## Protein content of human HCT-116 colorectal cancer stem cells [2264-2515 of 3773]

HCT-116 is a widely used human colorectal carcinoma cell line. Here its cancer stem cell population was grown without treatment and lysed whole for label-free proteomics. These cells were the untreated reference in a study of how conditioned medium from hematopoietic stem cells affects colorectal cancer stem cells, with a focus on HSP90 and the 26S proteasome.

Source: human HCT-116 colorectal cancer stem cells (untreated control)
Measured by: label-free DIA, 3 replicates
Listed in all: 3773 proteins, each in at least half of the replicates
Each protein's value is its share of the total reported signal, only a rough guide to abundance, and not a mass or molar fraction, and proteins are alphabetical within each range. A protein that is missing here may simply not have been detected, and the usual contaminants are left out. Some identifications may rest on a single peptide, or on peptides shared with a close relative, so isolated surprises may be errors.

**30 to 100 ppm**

| gene | protein name |
| --- | --- |
| AAR2 | Protein AAR2 homolog |
| ADAM10 | Disintegrin and metalloproteinase domain-containing protein 10 |
| ADGRE5 | Adhesion G protein-coupled receptor E5 |
| ADNP | Activity-dependent neuroprotector homeobox protein |
| ADPRS | ADP-ribosylhydrolase ARH3 |
| AFG2A | ATPase family gene 2 protein homolog A |
| AGL | Glycogen debranching enzyme |
| AHCTF1 | Protein ELYS |
| ALDH16A1 | Aldehyde dehydrogenase family 16 member A1 |
| AP1M2 | AP-1 complex subunit mu-2 |
| ARL3 | ADP-ribosylation factor-like protein 3 |
| ATG16L1 | Autophagy-related protein 16-1 |
| ATP6V0D1 | V-type proton ATPase subunit d 1 |
| ATP6V1E1 | V-type proton ATPase subunit E 1 |
| BAX | Apoptosis regulator BAX |
| BCL2L13 | Bcl-2-like protein 13 |
| BDH1 | D-beta-hydroxybutyrate dehydrogenase, mitochondrial |
| BLMH | Bleomycin hydrolase |
| BMS1 | Ribosome biogenesis protein BMS1 homolog |
| BUD31 | Protein BUD31 homolog |
| C3orf20 | Uncharacterized protein C3orf20 |
| CALD1 | Caldesmon |
| CCDC138 | Coiled-coil domain-containing protein 138 |
| CCDC50 | Coiled-coil domain-containing protein 50 |
| CD2AP | CD2-associated protein |
| CD47 | Leukocyte surface antigen CD47 |
| CDC16 | Cell division cycle protein 16 homolog |
| CDK6 | Cyclin-dependent kinase 6 |
| CDK9 | Cyclin-dependent kinase 9 |
| CDKN2AIP | CDKN2A-interacting protein |
| CHAMP1 | Chromosome alignment-maintaining phosphoprotein 1 |
| CHMP2A | Charged multivesicular body protein 2a |
| CLTB | Clathrin light chain B |
| CMAS | N-acylneuraminate cytidylyltransferase |
| COL18A1 | Collagen alpha-1(XVIII) chain |
| COPS8 | COP9 signalosome complex subunit 8 |
| CPNE1 | Copine-1 |
| CPSF3 | Cleavage and polyadenylation specificity factor subunit 3 |
| CRIP2 | Cysteine-rich protein 2 |
| CRKL | Crk-like protein |
| CRNKL1 | Crooked neck-like protein 1 |
| CSNK2A2 | Casein kinase II subunit alpha' |
| CSRP2 | Cysteine and glycine-rich protein 2 |
| CUSTOS | Protein CUSTOS |
| DCAF1 | DDB1- and CUL4-associated factor 1 |
| DCK | Deoxycytidine kinase |
| DCTN3 | Dynactin subunit 3 |
| DCTN4 | Dynactin subunit 4 |
| DCTN5 | Dynactin subunit 5 |
| DDI2 | Protein DDI1 homolog 2 |
| DDX53/DDX43 | Probable ATP-dependent RNA helicase DDX53 |
| DERA | Deoxyribose-phosphate aldolase |
| DGKA | Diacylglycerol kinase alpha |
| DHX16 | Pre-mRNA-splicing factor ATP-dependent RNA helicase DHX16 |
| DHX38 | Pre-mRNA-splicing factor ATP-dependent RNA helicase PRP16 |
| DIS3L2 | DIS3-like exonuclease 2 |
| DNAAF5 | Dynein axonemal assembly factor 5 |
| DSC2 | Desmocollin-2 |
| DUSP23 | Dual specificity protein phosphatase 23 |
| EARS2 | Nondiscriminating glutamyl-tRNA synthetase EARS2, mitochondrial |
| EIF2D | Eukaryotic translation initiation factor 2D |
| ERGIC1 | Endoplasmic reticulum-Golgi intermediate compartment protein 1 |
| EXD2 | Exonuclease 3'-5' domain-containing protein 2 |
| EXOC8 | Exocyst complex component 8 |
| FAH | Fumarylacetoacetase |
| FAHD2A | Oxaloacetate tautomerase FAHD2A, mitochondrial |
| FDFT1 | Squalene synthase |
| FDX1 | Adrenodoxin, mitochondrial |
| FER | Tyrosine-protein kinase Fer |
| FIS1 | Mitochondrial fission 1 protein |
| FLYWCH2 | FLYWCH family member 2 |
| FMR1 | Fragile X messenger ribonucleoprotein 1 |
| FOXRED1 | FAD-dependent oxidoreductase domain-containing protein 1 |
| GALM | Galactose mutarotase |
| GATAD2B | Transcriptional repressor p66-beta |
| GBF1 | Golgi-specific brefeldin A-resistance guanine nucleotide exchange factor 1 |
| GCLC | Glutamate--cysteine ligase catalytic subunit |
| GIPC1 | PDZ domain-containing protein GIPC1 |
| GLRX5 | Glutaredoxin-related protein 5, mitochondrial |
| GMFB | Glia maturation factor beta |
| GTF2E1 | General transcription factor IIE subunit 1 |
| GTF2F2 | General transcription factor IIF subunit 2 |
| HMBS | Porphobilinogen deaminase |
| HMGCL | Hydroxymethylglutaryl-CoA lyase, mitochondrial |
| HSPA14 | Heat shock 70 kDa protein 14 |
| HUWE1 | E3 ubiquitin-protein ligase HUWE1 |
| IFIT2 | Interferon-induced protein with tetratricopeptide repeats 2 |
| ILK | Scaffold protein ILK |
| IRF2BPL | Probable E3 ubiquitin-protein ligase IRF2BPL |
| ISCU | Iron-sulfur cluster assembly enzyme ISCU |
| ITGAV | Integrin alpha-V |
| ITPK1 | Inositol-tetrakisphosphate 1-kinase |
| JUN | Transcription factor Jun |
| KDM3B | Lysine-specific demethylase 3B |
| L3MBTL3 | Lethal(3)malignant brain tumor-like protein 3 |
| LAMA3 | Laminin subunit alpha-3 |
| LAMC1 | Laminin subunit gamma-1 |
| LAMC2 | Laminin subunit gamma-2 |
| LAS1L | Ribosomal biogenesis protein LAS1L |
| LIG1 | DNA ligase 1 |
| LIMD1 | LIM domain-containing protein 1 |
| LMF2 | Lipase maturation factor 2 |
| LPP | Lipoma-preferred partner |
| LRRC57 | Leucine-rich repeat-containing protein 57 |
| LRWD1 | Leucine-rich repeat and WD repeat-containing protein 1 |
| MAP3K4 | Mitogen-activated protein kinase kinase kinase 4 |
| MAP7 | Ensconsin |
| MAPK14 | Mitogen-activated protein kinase 14 |
| MDN1 | Midasin |
| MEMO1 | Protein MEMO1 |
| METAP2 | Methionine aminopeptidase 2 |
| METTL15 | 12S rRNA N(4)-cytidine methyltransferase METTL15 |
| METTL16 | RNA N(6)-adenosine-methyltransferase METTL16 |
| MIX23 | Protein MIX23 |
| MRPL4 | Large ribosomal subunit protein uL4m |
| MRPL53 | Large ribosomal subunit protein mL53 |
| MRPS2 | Small ribosomal subunit protein uS2m |
| MRPS27 | Small ribosomal subunit protein mS27 |
| MRPS7 | Small ribosomal subunit protein uS7m |
| MTIF2 | Translation initiation factor IF-2, mitochondrial |
| MTUS1 | Microtubule-associated tumor suppressor 1 |
| MVB12A | Multivesicular body subunit 12A |
| MYCBP | c-Myc-binding protein |
| NANS | N-acetylneuraminate-9-phosphate synthase |
| NCBP2 | Nuclear cap-binding protein subunit 2 |
| NCKAP1 | Nck-associated protein 1 |
| NDUFS6 | NADH dehydrogenase [ubiquinone] iron-sulfur protein 6, mitochondrial |
| NECAP1 | Adaptin ear-binding coat-associated protein 1 |
| NFYB | Nuclear transcription factor Y subunit beta |
| NIP7 | 60S ribosome subunit biogenesis protein NIP7 homolog |
| NOL6 | Nucleolar protein 6 |
| NOP16 | Nucleolar protein 16 |
| NPW | Neuropeptide W |
| NR2F2 | COUP transcription factor 2 |
| NSUN4 | 5-cytosine rRNA methyltransferase NSUN4 |
| NT5E | 5'-nucleotidase |
| NTPCR | Cancer-related nucleoside-triphosphatase |
| NUFIP2 | FMR1-interacting protein NUFIP2 |
| NXF1 | Nuclear RNA export factor 1 |
| OPA1 | Dynamin-like GTPase OPA1, mitochondrial |
| ORC2 | Origin recognition complex subunit 2 |
| P3H1 | Prolyl 3-hydroxylase 1 |
| PACSIN3 | Protein kinase C and casein kinase substrate in neurons protein 3 |
| PAK1 | Serine/threonine-protein kinase PAK 1 |
| PALM | Paralemmin-1 |
| PANK4 | 4'-phosphopantetheine phosphatase |
| PARVA | Alpha-parvin |
| PBRM1 | Protein polybromo-1 |
| PCCB | Propionyl-CoA carboxylase beta chain, mitochondrial |
| PCID2 | PCI domain-containing protein 2 |
| PCYT2 | Ethanolamine-phosphate cytidylyltransferase |
| PDIA5 | Protein disulfide-isomerase A5 |
| PDPR | Pyruvate dehydrogenase phosphatase regulatory subunit, mitochondrial |
| PELO | Protein pelota homolog |
| PHC2 | Polyhomeotic-like protein 2 |
| PHLDA2 | Pleckstrin homology-like domain family A member 2 |
| PIGT | GPI-anchor transamidase component PIGT |
| POLR2A | DNA-directed RNA polymerase II subunit RPB1 |
| POP1 | Ribonucleases P/MRP protein subunit POP1 |
| PPAN | Suppressor of SWI4 1 homolog |
| PPIC | Peptidyl-prolyl cis-trans isomerase C |
| PPIL4 | Peptidyl-prolyl cis-trans isomerase-like 4 |
| PPM1A | Protein phosphatase 1A |
| PPP1R9B | Neurabin-2 |
| PPP6R1 | Serine/threonine-protein phosphatase 6 regulatory subunit 1 |
| PPWD1 | Peptidylprolyl isomerase domain and WD repeat-containing protein 1 |
| PROCR | Endothelial protein C receptor |
| PRPSAP1 | Phosphoribosyl pyrophosphate synthase-associated protein 1 |
| PSMG2 | Proteasome assembly chaperone 2 |
| PSPH | Phosphoserine phosphatase |
| PTGFRN | Prostaglandin F2 receptor negative regulator |
| PTK2 | Focal adhesion kinase 1 |
| RAB3GAP2 | Rab3 GTPase-activating protein non-catalytic subunit |
| RAB5B | Ras-related protein Rab-5B |
| RALA | Ras-related protein Ral-A |
| RAP1B | Ras-related protein Rap-1b |
| RAP2B | Ras-related protein Rap-2b |
| RBM25 | RNA-binding protein 25 |
| RDH13 | Retinol dehydrogenase 13 |
| RIGI | Antiviral innate immune response receptor RIG-I |
| RMDN3 | Regulator of microtubule dynamics protein 3 |
| RNASEH2A | Ribonuclease H2 subunit A |
| RNF114 | E3 ubiquitin-protein ligase RNF114 |
| RNF40 | E3 ubiquitin-protein ligase BRE1B |
| RPLP1 | Large ribosomal subunit protein P1 |
| RPRD1A | Regulation of nuclear pre-mRNA domain-containing protein 1A |
| RPUSD2 | Pseudouridylate synthase RPUSD2 |
| RRAS2 | Ras-related protein R-Ras2 |
| RRP15 | RRP15-like protein |
| RUFY1 | RUN and FYVE domain-containing protein 1 |
| SAMD9 | Sterile alpha motif domain-containing protein 9 |
| SCAMP4 | Secretory carrier-associated membrane protein 4 |
| SCARB1 | Scavenger receptor class B member 1 |
| SCO2 | Protein SCO2 homolog, mitochondrial |
| SDC4 | Syndecan-4 |
| SEC13 | Protein SEC13 homolog |
| SEC24B | Protein transport protein Sec24B |
| SEPHS1 | Selenide, water dikinase 1 |
| SERF2 | Small EDRK-rich factor 2 |
| SERPINE1 | Plasminogen activator inhibitor 1 |
| SF3B5 | Splicing factor 3B subunit 5 |
| SFXN4 | Sideroflexin-4 |
| SGTB | Small glutamine-rich tetratricopeptide repeat-containing protein beta |
| SH3PXD2B | SH3 and PX domain-containing protein 2B |
| SHC1 | SHC-transforming protein 1 |
| SKIC8 | Superkiller complex protein 8 |
| SLC27A4 | Long-chain fatty acid transport protein 4 |
| SLC30A1 | Proton-coupled zinc antiporter SLC30A1 |
| SLC39A11 | Zinc transporter ZIP11 |
| SNAPIN | SNARE-associated protein Snapin |
| SPEN | Msx2-interacting protein |
| SPIN1 | Spindlin-1 |
| SREK1 | Splicing regulatory glutamine/lysine-rich protein 1 |
| SRP19 | Signal recognition particle 19 kDa protein |
| STK10 | Serine/threonine-protein kinase 10 |
| SYT1 | Synaptotagmin-1 |
| TBCE | Tubulin-specific chaperone E |
| TBL1XR1 | F-box-like/WD repeat-containing protein TBL1XR1 |
| TERF2 | Telomeric repeat-binding factor 2 |
| TEX10 | Testis-expressed protein 10 |
| THG1L | Probable tRNA(His) guanylyltransferase |
| THOC6 | THO complex subunit 6 |
| TIMM13 | Mitochondrial import inner membrane translocase subunit Tim13 |
| TM7SF2 | Delta(14)-sterol reductase TM7SF2 |
| TMED2 | Transmembrane emp24 domain-containing protein 2 |
| TMEM214 | Transmembrane protein 214 |
| TMEM245 | Transmembrane protein 245 |
| TMEM70 | Transmembrane protein 70, mitochondrial |
| TMTC3 | Protein O-mannosyl-transferase TMTC3 |
| TNFRSF10B | Tumor necrosis factor receptor superfamily member 10B |
| TNPO3 | Transportin-3 |
| TRAPPC3 | Trafficking protein particle complex subunit 3 |
| TRIP6 | Thyroid receptor-interacting protein 6 |
| TRMT5 | tRNA (guanine(37)-N(1))-methyltransferase |
| TRUB1 | Pseudouridylate synthase TRUB1 |
| TUBGCP2 | Gamma-tubulin complex component 2 |
| UBL4A | Ubiquitin-like protein 4A |
| UBXN7 | UBX domain-containing protein 7 |
| UTP14A | U3 small nucleolar RNA-associated protein 14 homolog A |
| UTP20 | Small subunit processome component 20 homolog |
| VCPIP1 | Deubiquitinating protein VCPIP1 |
| VPS28 | Vacuolar protein sorting-associated protein 28 homolog |
| VPS33B | Vacuolar protein sorting-associated protein 33B |
| WDFY1 | WD repeat and FYVE domain-containing protein 1 |
| WDR18 | WD repeat-containing protein 18 |
| WDR75 | WD repeat-containing protein 75 |
| WTAP | Pre-mRNA-splicing regulator WTAP |
| XAB2 | Pre-mRNA-splicing factor SYF1 |
| XRCC4 | DNA repair protein XRCC4 |
| ZC3H11A | Zinc finger CCCH domain-containing protein 11A |
| ZFPL1 | Zinc finger protein-like 1 |
| ZGPAT | Zinc finger CCCH-type with G patch domain-containing protein |